Protein content of human induced pluripotent stem cells (UCLiOO017-A-1 line) [1-476 of 6666]

Undifferentiated human induced pluripotent stem cells, reprogrammed from peripheral blood cells, were lysed whole and analysed by label-free proteomics. These cells were the starting material from which cortical brain organoids were derived.

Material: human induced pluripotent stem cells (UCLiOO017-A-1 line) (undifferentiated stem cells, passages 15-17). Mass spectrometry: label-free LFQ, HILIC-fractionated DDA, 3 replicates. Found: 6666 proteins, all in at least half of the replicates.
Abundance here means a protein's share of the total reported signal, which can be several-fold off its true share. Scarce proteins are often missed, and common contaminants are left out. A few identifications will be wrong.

FLNA [P21333]: 1.3%; HSP90AB1 [P08238]: 1.2%; ACTB [P60709]: 1%; FASN [P49327]: 0.94%; HNRNPA1/HNRNPA1L2 [P09651]: 0.64%; VCL [P18206]: 0.56%; H4C1 [P62805]: 0.49%; TUBA1B [P68363]: 0.47%; TUBB [P07437]: 0.45%; EEF1A1/EEF1A1P5 [P68104]: 0.45%; TKT [P29401]: 0.44%.
NASP [P49321]: 0.44%; TUBB2B [Q9BVA1]: 0.44%; ENO1 [P06733]: 0.43%; HNRNPA2B1 [P22626]: 0.42%; RPS27A [P62979]: 0.38%; MYH9 [P35579]: 0.38%; HSPA5 [P11021]: 0.36%; MYH10 [P35580]: 0.36%; SPTAN1 [Q13813]: 0.36%; PDIA3 [P30101]: 0.35%; H2BC9/H2BC18 [Q93079]: 0.34%.
FLNB [O75369]: 0.34%; PKM [P14618]: 0.34%; CALR [P27797]: 0.33%; ACTN4 [O43707]: 0.32%; RPLP2 [P05387]: 0.32%; HNRNPA3 [P51991]: 0.3%; PARP1 [P09874]: 0.29%; NCL [P19338]: 0.29%; SERPINH1 [P50454]: 0.27%; ALDOA [P04075]: 0.27%; EEF2 [P13639]: 0.27%.
HNRNPK [P61978]: 0.26%; UGP2 [Q16851]: 0.26%; TPM3 [P06753]: 0.26%; SERBP1 [Q8NC51]: 0.25%; VCP [P55072]: 0.25%; HSPA8 [P11142]: 0.25%; MATR3 [A8MXP9]: 0.25%; KRT8 [P05787]: 0.24%; RPL6 [Q02878]: 0.24%; XRCC6 [P12956]: 0.22%; GANAB [Q14697]: 0.22%.
DYNC1H1 [Q14204]: 0.21%; SPTBN1 [Q01082]: 0.21%; L1TD1 [Q5T7N2]: 0.21%; PRKDC [P78527]: 0.21%; UBA1 [P22314]: 0.2%; PRDX1 [Q06830]: 0.2%; PDIA4 [P13667]: 0.2%; TRIM28 [Q13263]: 0.2%; HSPD1 [P10809]: 0.2%; GSTP1 [P09211]: 0.2%; PRDX6 [P30041]: 0.19%.
PDIA6 [Q15084]: 0.19%; MDH2 [P40926]: 0.19%; RPL4 [P36578]: 0.19%; ILF3 [Q12906]: 0.19%; RCC2 [Q9P258]: 0.19%; ATP5F1B [P06576]: 0.19%; ACLY [P53396]: 0.19%; SF3B1 [O75533]: 0.19%; H3-3A/H3-5 [P84243]: 0.18%; XRCC5 [P13010]: 0.18%; RPS4X/RPS4Y2 [P62701]: 0.18%.
RPL13 [P26373]: 0.18%; MCM3 [P25205]: 0.18%; CAD [P27708]: 0.18%; RPN1 [P04843]: 0.18%; HSPA9 [P38646]: 0.18%; H2AC6/H2AC14/H2AC12/… [Q93077]: 0.18%; ATIC [P31939]: 0.17%; AKAP12 [Q02952]: 0.17%; EIF4A1 [P60842]: 0.17%; CFL1 [P23528]: 0.17%; RPS3 [P23396]: 0.17%.
SND1 [Q7KZF4]: 0.17%; KRT18 [P05783]: 0.17%; MTHFD1 [P11586]: 0.17%; GDI2 [P50395]: 0.17%; HNRNPU [Q00839]: 0.16%; PFN1 [P07737]: 0.16%; YBX3 [P16989]: 0.16%; HNRNPR [O43390]: 0.16%; HSP90AA1 [P07900]: 0.16%; SLC3A2 [P08195]: 0.16%; HSP90B1 [P14625]: 0.16%.
DDX21 [Q9NR30]: 0.15%; TLN1 [Q9Y490]: 0.15%; IGF2BP1 [Q9NZI8]: 0.15%; ATP5F1A [P25705]: 0.15%; CCT2 [P78371]: 0.15%; PHGDH [O43175]: 0.15%; HSPA6/HSPA7 [P17066]: 0.15%; PEBP1 [P30086]: 0.14%; IQGAP1 [P46940]: 0.14%; RPS13 [P62277]: 0.14%; PHB1 [P35232]: 0.14%.
RPS3A [P61247]: 0.14%; NME2 [P22392]: 0.14%; DBN1 [Q16643]: 0.14%; TPM1 [Q6ZN40]: 0.14%; HSPA4 [P34932]: 0.14%; YWHAZ [P63104]: 0.14%; EIF3A [Q14152]: 0.14%; SET [Q01105]: 0.14%; LMNB1 [P20700]: 0.14%; IDH1 [O75874]: 0.14%; NAP1L1 [P55209]: 0.14%.
EEF1G [P26641]: 0.13%; JPT1 [Q9UK76]: 0.13%; WDR1 [O75083]: 0.13%; LRPPRC [P42704]: 0.13%; DHX9 [Q08211]: 0.13%; PAICS [P22234]: 0.13%; HSPH1 [Q92598]: 0.13%; KHSRP [Q92945]: 0.13%; CALD1 [Q05682]: 0.13%; EZR [P15311]: 0.13%; HSP90AB2P [Q58FF8]: 0.13%.
IMPDH2 [P12268]: 0.13%; PSMA7 [O14818]: 0.13%; LDHB [P07195]: 0.13%; MCM6 [Q14566]: 0.13%; PGK1 [P00558]: 0.13%; RPS14 [P62263]: 0.13%; CNDP2 [Q96KP4]: 0.13%; MACF1 [Q9UPN3]: 0.13%; PGAM1 [P18669]: 0.12%; RPSA [P08865]: 0.12%; PRRC2C [Q9Y520]: 0.12%.
TJP1 [Q07157]: 0.12%; CACYBP [Q9HB71]: 0.12%; SYNCRIP [O60506]: 0.12%; RPL17 [P18621]: 0.12%; TPI1 [P60174]: 0.12%; HMGB1/HMGB1P1 [P09429]: 0.12%; PRPF8 [Q6P2Q9]: 0.12%; RPS8 [P62241]: 0.12%; TPR [P12270]: 0.12%; IARS1 [P41252]: 0.12%; SF3A1 [Q15459]: 0.12%.
P4HB [P07237]: 0.12%; CAPRIN1 [Q14444]: 0.12%; RANBP2 [P49792]: 0.12%; EIF4G1 [Q04637]: 0.12%; DNMT3B [Q9UBC3]: 0.12%; RPL27 [P61353]: 0.12%; CLIC1 [O00299]: 0.11%; CHD4 [Q14839]: 0.11%; MDN1 [Q9NU22]: 0.11%; TOP2A [P11388]: 0.11%; DPYSL2 [Q16555]: 0.11%.
G3BP1 [Q13283]: 0.11%; RAN [P62826]: 0.11%; SRRM2 [Q9UQ35]: 0.11%; LIN28A [Q9H9Z2]: 0.11%; ACTN1 [P12814]: 0.11%; MCM4 [P33991]: 0.11%; GTF2I [P78347]: 0.11%; SFPQ [P23246]: 0.11%; SRSF1 [Q07955]: 0.11%; HSPE1 [P61604]: 0.11%; PGD [P52209]: 0.11%.
MCM7 [P33993]: 0.11%; SOD1 [P00441]: 0.11%; HNRNPC [P07910]: 0.11%; CCT3 [P49368]: 0.11%; RBMX [P38159]: 0.11%; DDX3X [O00571]: 0.11%; PABPC1 [P11940]: 0.11%; PLEC [Q15149]: 0.1%; SUPT16H [Q9Y5B9]: 0.1%; MKI67 [P46013]: 0.1%; RBBP4 [Q09028]: 0.1%.
TNKS1BP1 [Q9C0C2]: 0.1%; DDX5 [P17844]: 0.1%; HSD17B4 [P51659]: 0.1%; ILF2 [Q12905]: 0.1%; EIF5A/EIF5AL1 [P63241]: 0.1%; H1-5 [P16401]: 0.1%; CSE1L [P55060]: 0.1%; SNRNP200 [O75643]: 0.099%; SRSF3 [P84103]: 0.099%; LTA4H [P09960]: 0.099%; PHB2 [Q99623]: 0.099%.
PSIP1 [O75475]: 0.098%; RPS2 [P15880]: 0.098%; RPL5 [P46777]: 0.098%; EFTUD2 [Q15029]: 0.098%; PLS3 [P13797]: 0.098%; RPL12 [P30050]: 0.097%; RPL29 [P47914]: 0.097%; FSCN1 [Q16658]: 0.097%; CLTC [Q00610]: 0.096%; PSMD2 [Q13200]: 0.096%; KPNA2 [P52292]: 0.096%.
CCT8 [P50990]: 0.095%; TUBB4B [P68371]: 0.094%; MCM2 [P49736]: 0.094%; HNRNPM [P52272]: 0.093%; RRBP1 [Q9P2E9]: 0.093%; H2AZ2/H2AZ1 [Q71UI9]: 0.093%; RPS9 [P46781]: 0.093%; ANXA2/ANXA2P2 [P07355]: 0.092%; H1-2 [P16403]: 0.092%; YWHAE [P62258]: 0.092%; EPPK1 [P58107]: 0.092%.
FKBP4 [Q02790]: 0.091%; SAFB [Q15424]: 0.091%; DPYSL3 [Q14195]: 0.091%; CAND1 [Q86VP6]: 0.091%; NPEPPS [P55786]: 0.091%; ACACA [Q13085]: 0.091%; HDLBP [Q00341]: 0.09%; MSN [P26038]: 0.09%; SSB [P05455]: 0.09%; TCP1 [P17987]: 0.09%; HYOU1 [Q9Y4L1]: 0.09%.
TARS1 [P26639]: 0.09%; EPRS1 [P07814]: 0.09%; PRKCSH [P14314]: 0.089%; RPLP0 [P05388]: 0.089%; HNRNPH1 [P31943]: 0.089%; MSH6 [P52701]: 0.089%; MARS1 [P56192]: 0.088%; UGDH [O60701]: 0.088%; PPIA [P62937]: 0.087%; PCBP1 [Q15365]: 0.087%; KRT19 [P08727]: 0.087%.
LDHA [P00338]: 0.086%; AARS1 [P49588]: 0.086%; YARS1 [P54577]: 0.086%; ALYREF [Q86V81]: 0.086%; C1QBP [Q07021]: 0.086%; DHX15 [O43143]: 0.085%; HNRNPD [Q14103]: 0.085%; PABPN1 [Q86U42]: 0.085%; CCT6A [P40227]: 0.085%; AASS [Q9UDR5]: 0.084%; RACK1 [P63244]: 0.084%.
TMPO [P42166]: 0.084%; SF3A3 [Q12874]: 0.084%; DDX39B [Q13838]: 0.083%; EIF3B [P55884]: 0.083%; RPN2 [P04844]: 0.083%; RPL7 [P18124]: 0.083%; RPL3 [P39023]: 0.083%; AKR1B1 [P15121]: 0.082%; STMN1 [P16949]: 0.082%; VDAC1 [P21796]: 0.081%; SF3B3 [Q15393]: 0.081%.
NARS1 [O43776]: 0.081%; FDFT1 [P37268]: 0.08%; PDCD11 [Q14690]: 0.08%; HMGA1 [P17096]: 0.08%; HMGB3 [O15347]: 0.08%; DDX17 [Q92841]: 0.08%; LARS1 [Q9P2J5]: 0.08%; STIP1 [P31948]: 0.08%; NUMA1 [Q14980]: 0.079%; EIF4B [P23588]: 0.079%; VDAC2 [P45880]: 0.079%.
CCT4 [P50991]: 0.079%; CCT5 [P48643]: 0.079%; VARS1 [P26640]: 0.079%; HNRNPA0 [Q13151]: 0.079%; PSMB5 [P28074]: 0.078%; CBR1 [P16152]: 0.077%; APEX1 [P27695]: 0.077%; STRAP [Q9Y3F4]: 0.077%; PPP2R1A [P30153]: 0.076%; MYL6 [P60660]: 0.076%; LARP1 [Q6PKG0]: 0.075%.
CALU [O43852]: 0.075%; RPS19 [P39019]: 0.074%; RPL15 [P61313]: 0.074%; RBM14 [Q96PK6]: 0.074%; SMARCA5 [O60264]: 0.074%; TPP2 [P29144]: 0.074%; RBBP7 [Q16576]: 0.074%; CARHSP1 [Q9Y2V2]: 0.073%; TPM4 [A0A2R8Y5V9]: 0.073%; IGF2BP3 [O00425]: 0.073%; RPL18 [Q07020]: 0.073%.
MAP4 [P27816]: 0.073%; NES [P48681]: 0.073%; TRA2B [P62995]: 0.073%; KARS1 [Q15046]: 0.072%; RPS5 [P46782]: 0.072%; SMARCC1 [Q92922]: 0.072%; EIF3L [Q9Y262]: 0.072%; CTNNA1 [P35221]: 0.071%; PAWR [Q96IZ0]: 0.071%; DUT [P33316]: 0.071%; MCM5 [P33992]: 0.071%.
EIF2S2 [P20042]: 0.071%; EIF4A3 [P38919]: 0.07%; GSPT1 [P15170]: 0.07%; AHCY [P23526]: 0.07%; MAP1B [P46821]: 0.07%; CCAR2 [Q8N163]: 0.07%; FUBP1 [Q96AE4]: 0.069%; EIF3G [O75821]: 0.069%; TUBB6 [Q9BUF5]: 0.069%; UPF1 [Q92900]: 0.069%; RPS16 [P62249]: 0.068%.
USP5 [P45974]: 0.068%; H1-1 [Q02539]: 0.068%; CCT7 [Q99832]: 0.067%; CTTN [Q14247]: 0.067%; FBL [P22087]: 0.067%; PRDX2 [P32119]: 0.066%; BTF3 [P20290]: 0.066%; GCN1 [Q92616]: 0.066%; SMC2 [O95347]: 0.066%; RPL11 [P62913]: 0.066%; COPB2 [P35606]: 0.066%.
EIF5B [O60841]: 0.065%; GART [P22102]: 0.065%; IPO7 [O95373]: 0.065%; APOE [P02649]: 0.065%; RCN2 [Q14257]: 0.065%; EPB41L2 [O43491]: 0.065%; HK1 [P19367]: 0.064%; RUVBL2 [Q9Y230]: 0.064%; PDLIM1 [O00151]: 0.064%; PPP1R12A [O14974]: 0.064%; PFAS [O15067]: 0.064%.
IPO5 [O00410]: 0.064%; SALL2 [F5H433]: 0.064%; ESYT1 [Q9BSJ8]: 0.064%; RIF1 [Q5UIP0]: 0.064%; SF3B2 [Q13435]: 0.064%; NACA [Q13765]: 0.064%; PSAT1 [Q9Y617]: 0.063%; AHSA1 [O95433]: 0.063%; CANX [P27824]: 0.063%; CSDE1 [O75534]: 0.063%; SSRP1 [Q08945]: 0.062%.
RUVBL1 [Q9Y265]: 0.062%; MDC1 [Q14676]: 0.062%; UBR4 [Q5T4S7]: 0.062%; TOP1 [P11387]: 0.061%; THRAP3 [Q9Y2W1]: 0.061%; UBAP2L [Q14157]: 0.061%; SEPHS1 [P49903]: 0.061%; COPA [P53621]: 0.06%; PA2G4 [Q9UQ80]: 0.06%; DNAJA1 [P31689]: 0.06%; RAVER1 [Q8IY67]: 0.06%.
SALL4 [Q9UJQ4]: 0.06%; PCNA [P12004]: 0.06%; MACROH2A1 [O75367]: 0.059%; RPS20 [P60866]: 0.059%; CEBPZ [Q03701]: 0.059%; RPS11 [P62280]: 0.059%; UCHL1 [P09936]: 0.059%; DARS1 [P14868]: 0.059%; PSMD11 [O00231]: 0.059%; DPPA4 [Q7L190]: 0.058%; H2BC17 [P23527]: 0.058%.
CDH1 [P12830]: 0.058%; HMGCS1 [Q01581]: 0.058%; BRIX1 [Q8TDN6]: 0.058%; SMC3 [Q9UQE7]: 0.058%; ALDH18A1 [P54886]: 0.058%; ATP1A1 [P05023]: 0.058%; SEPTIN9 [Q9UHD8]: 0.057%; DNMT1 [P26358]: 0.057%; NPM1 [P06748]: 0.057%; TXNDC5 [Q8NBS9]: 0.057%; LMNB2 [Q03252]: 0.056%.
XPO1 [O14980]: 0.056%; SLC25A13 [Q9UJS0]: 0.056%; PCBP2 [Q15366]: 0.056%; PSMC2 [P35998]: 0.056%; HNRNPAB [Q99729]: 0.056%; CGN [Q9P2M7]: 0.056%; GLRX3 [O76003]: 0.056%; PPA1 [Q15181]: 0.055%; NOMO2/NOMO3 [Q5JPE7]: 0.055%; RPS7 [P62081]: 0.055%; USP7 [Q93009]: 0.055%.
RPL23A [P62750]: 0.055%; ANP32A [P39687]: 0.055%; DDOST [P39656]: 0.055%; RPL23 [P62829]: 0.055%; ADSL [P30566]: 0.055%; ERP29 [P30040]: 0.055%; HCFC1 [P51610]: 0.055%; TUFM [P49411]: 0.055%; AK4 [P27144]: 0.055%; RPL7A [P62424]: 0.055%; MSH2 [P43246]: 0.055%.
PRDX3 [P30048]: 0.055%; HNRNPL [P14866]: 0.055%; SLC16A1 [P53985]: 0.055%; USP9X [Q93008]: 0.054%; RPL21 [P46778]: 0.054%; ACIN1 [S4R3H4]: 0.054%; FUS [P35637]: 0.054%; CLTA [P09496]: 0.054%; PDCD6IP [Q8WUM4]: 0.054%; NAMPT [P43490]: 0.054%; PSMA4 [P25789]: 0.054%.
TAGLN [Q01995]: 0.054%; MARCKS [P29966]: 0.054%; PRRC2A [P48634]: 0.054%; RPS18 [P62269]: 0.054%; PARK7 [Q99497]: 0.054%; DDX6 [P26196]: 0.054%; MAGOHB [Q96A72]: 0.053%; RPS25 [P62851]: 0.053%; HMGB2 [P26583]: 0.053%; PTBP1 [A0A0U1RRM4]: 0.053%; U2AF2 [P26368]: 0.053%.
PRDX4 [Q13162]: 0.052%; ANXA5 [P08758]: 0.052%; SARNP [P82979]: 0.052%; ACTR3 [P61158]: 0.052%; PSMD7 [P51665]: 0.052%; FXR1 [P51114]: 0.052%; CNN3 [Q15417]: 0.052%; ANXA6 [P08133]: 0.052%; FARSB [Q9NSD9]: 0.051%; MDH1 [P40925]: 0.051%; TXN [P10599]: 0.051%.
FEN1 [P39748]: 0.051%; GOT2 [P00505]: 0.051%; HUWE1 [Q7Z6Z7]: 0.051%; SUGT1 [Q9Y2Z0]: 0.051%; PSMC4 [P43686]: 0.051%; ABCE1 [P61221]: 0.051%; HACD3 [Q9P035]: 0.051%; LMAN1 [P49257]: 0.051%; RRM1 [P23921]: 0.051%; USO1 [O60763]: 0.051%; NUDC [Q9Y266]: 0.051%.
DDX42 [Q86XP3]: 0.051%; KTN1 [Q86UP2]: 0.051%; CKAP4 [Q07065]: 0.051%; MYBBP1A [Q9BQG0]: 0.051%; RAB11B [Q15907]: 0.05%; PSMA5 [P28066]: 0.05%; NHERF1 [O14745]: 0.05%; ENAH [A0A0U1RRM6]: 0.05%; NUP93 [Q8N1F7]: 0.05%; EIF3F [O00303]: 0.05%; TWF2 [Q6IBS0]: 0.05%.
HDGFL2 [Q7Z4V5]: 0.05%; GAPDH [P04406]: 0.05%; RCN1 [Q15293]: 0.049%; ADSS2 [P30520]: 0.049%; IMMT [Q16891]: 0.049%; LAMC1 [P11047]: 0.049%; PSMD1 [Q99460]: 0.049%; CRKL [P46109]: 0.049%; TNPO1 [Q92973]: 0.049%; HNRNPDL [O14979]: 0.049%; SAE1 [Q9UBE0]: 0.049%.
EEF1D [P29692]: 0.049%; RARS1 [P54136]: 0.049%; CBX3 [Q13185]: 0.048%; CDC5L [Q99459]: 0.048%; FUBP3 [Q96I24]: 0.048%; KPNB1 [Q14974]: 0.048%; BTF3L4 [Q96K17]: 0.048%; RPL22 [P35268]: 0.048%; HARS1 [P12081]: 0.048%; ADAR [P55265]: 0.048%; NSUN2 [Q08J23]: 0.048%.
PSMA3 [P25788]: 0.048%; SNRPA1 [P09661]: 0.047%; SMC1A [Q14683]: 0.047%.

The most abundant proteins are general cytoskeletal, chaperone, glycolytic and RNA-binding proteins, as expected for fast-growing cultured cells. Fatty acid synthase ranks unusually high. L1TD1, a protein typical of pluripotent cells, and the simple-epithelial keratin KRT8 also appear among the top entries.